# Carboxyltransferase domain-containing protein (SAUSA300_1566) in Staphylococcus aureus

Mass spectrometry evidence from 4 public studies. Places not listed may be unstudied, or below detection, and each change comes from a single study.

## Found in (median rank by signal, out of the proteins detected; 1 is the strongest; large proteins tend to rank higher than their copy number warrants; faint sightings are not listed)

- cultured cells; rank 1200 of 1900 (1 study)

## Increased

- 6 h vs 3 h of growth, in cells of Staphylococcus aureus USA300 LAC grown in TSB: 1.9x (n=4)
- 16 h vs 3 h of growth, in cells of Staphylococcus aureus USA300 LAC grown in TSB: 2.3x (n=4)
- growth on bovine serum vs growth on BHI, in Staphylococcus aureus JE2 (MRSA) cultures grown on agar: quantified only in Serum (n=5)
- growth in milk vs growth on BHI, in Staphylococcus aureus JE2 (MRSA) cultures grown on agar: quantified only in Milk (n=5)

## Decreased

- 500 µM 2,2-dipyridyl (6 h) vs untreated, in Staphylococcus aureus USA300 LAC wild-type cells grown in TSB: quantified only in untreated (n=3)
- 6 µM L15 (5 h) vs DMSO, in Staphylococcus aureus USA300 Lac (JE2) cells: 2.5x (n=4)